# Metabolites in untreated Plasmodium falciparum 3D7-infected human red blood cells

Red blood cells infected with the malaria parasite Plasmodium falciparum (strain 3D7) were purified magnetically, which enriches for cells carrying later-stage parasites. They were kept in culture medium without drug, and polar metabolites were extracted in cold methanol and measured by reversed-phase liquid chromatography–mass spectrometry in negative ion mode. The extract holds both parasite and host red cell metabolites.

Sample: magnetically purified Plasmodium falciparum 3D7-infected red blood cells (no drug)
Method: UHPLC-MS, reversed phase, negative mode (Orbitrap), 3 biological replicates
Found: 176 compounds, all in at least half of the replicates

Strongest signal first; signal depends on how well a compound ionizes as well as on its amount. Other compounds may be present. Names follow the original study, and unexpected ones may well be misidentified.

rank,name
1,Glutamic acid
2,dGTP or ATP
3,Aspartic acid
4,Malic acid
5,"1,3-Bisphosphoglyceric acid"
6,Glutathione
7,Leucine
8,Isoleucine
9,Pyrophosphate
10,Cytidine
11,Glycerol 3-phosphate
12,Glutathione disulfide
13,UTP
14,NAD+
15,Phenylalanine
16,Glutamine
17,N-Carbamoylaspartic acid
18,Pro-Asp
19,Hypoxanthine
20,Tyrosine
21,Succinic acid or Methylmalonic acid
22,Valine
23,Hexose
24,dGDP or ADP
25,Hexose phosphate
26,CDP-ethanolamine
27,3-Phosphoglyceric acid
28,"Fructose 1,6-bisphosphate"
29,IMP
30,Methionine
31,UMP
32,Gluconic acid
33,UDP-glucose
34,Asparagine
35,GTP
36,NADP+
37,4-Phosphopantothenic acid
38,GABA
39,Maleic acid
40,Citramalic acid
41,Proline
42,2-Oxoglutaric acid
43,CTP
44,UDP-N-acetylglucosamine
45,Ribose 5-phosphate
46,dTTP
47,Citric acid or Isocitric acid
48,UDP
49,Phosphoserine
50,6-Phosphogluconic acid
51,dGMP or AMP
52,Tryptophan
53,Pipecolic acid
54,Asp-Leu-His
55,Glucose 1-phosphate
56,Pro-Glu
57,Nicotinic acid mononucleotide
58,myo-Inositol
59,Pyridoxine
60,GMP
61,Hydroxyproline or Aminolevulinic acid
62,Inosine
63,Gluconolactone
64,Dihydroorotic acid
65,S-Adenosylhomocysteine
66,Threonine or Homoserine
67,Dihydroxyacetone phosphate
68,N-Acetylalanine
69,Fumaric acid
70,Ribose phosphate
71,Lysine
72,Pantothenic acid
73,Val-Asp
74,Sedoheptulose 1-phosphate or Sedoheptulose 7-phosphate
75,NADPH
76,Shikimate 3-phosphate
77,dATP
78,GDP
79,Histidine
80,Phosphoenolpyruvic acid
81,Guanine
82,Ser-Asp
83,Orotic acid
84,CMP
85,"Sedoheptulose 1,7-bisphosphate"
86,Thiamine
87,Ribose
88,Adenine
89,Deoxyuridine
90,N-Acetylglutamic acid
91,Citraconic acid
92,Leu-Asp
93,Pro-Glu-Glu
94,dCTP
95,2-Dehydrogluconic acid
96,4-Hydroxybenzoic acid
97,Alanine or Sarcosine
98,Asp-Leu-Ser
99,CDP
100,4-Pyridoxic acid
101,Octulose phosphate
102,Pro-Val-Asn-Phe
103,N-Acetylglucosamine 1-phosphate or N-Acetylglucosamine 6-phosphate
104,Nicotinic acid
105,Deoxyribose phosphate
106,Thiamine pyrophosphate
107,Ornithine
108,Folic acid
109,Ribulose 5-phosphate
110,Acetyl-CoA
111,N-Acetylornithine
112,Pro-Glu-Glu-Lys
113,FAD
114,dTDP
115,His-Val-Asp-Asp
116,ADP-glucose
117,Deoxyadenosine
118,UDP-glucuronic acid
119,NMN
120,Acetyllysine
121,CDP-choline
122,Octulose bisphosphate
123,XMP
124,Aconitic acid
125,Ascorbic acid
126,Argininosuccinic acid
127,dCMP
128,Ser-Asp-Leu
129,N-Acetylaspartic acid
130,Xanthosine
131,5'-Methylthioadenosine
132,Glyceric acid
133,Decanoyl-CoA
134,Carnitine
135,Guanosine
136,N-Acetylglutamine
137,CoA
138,dTMP
139,NADH
140,dCDP
141,Creatine
142,Xanthurenic acid
143,Deoxyguanosine
144,Orotidine 5'-monophosphate
145,Indoleacrylic acid
146,Erythrose 4-phosphate
147,Glucosamine 1-phosphate or Glucosamine 6-phosphate
148,Cystathionine
149,Uridine
150,Thymidine
151,dUMP
152,S-Adenosylmethionine
153,Tetrahydrobiopterin
154,Riboflavin
155,Indole
156,S-Ribosylhomocysteine
157,dAMP
158,Quinolinic acid
159,Oxaloacetic acid
160,Aminoadipic acid
161,Deoxyinosine
162,Xanthine
163,FMN
164,N-Acetylglucosamine
165,IDP
166,Thiamine monophosphate
167,Allantoin
168,Guanidoacetic acid
169,Ser-Ile-Asp
170,2-Oxo-4-methylthiobutanoic acid
171,Succinyl-CoA or Methylmalonyl-CoA
172,cCMP
173,Homocysteine
174,Carbamoyl phosphate
175,Benzoyl-CoA
176,Propionyl-CoA

Glutamate, aspartate, malate, the dGTP or ATP signal and glutathione are among the most intense signals. Many short peptides are detected, consistent with the parasite's digestion of host hemoglobin in its food vacuole. Several names cover isomers that this method cannot tell apart, such as dGTP or ATP.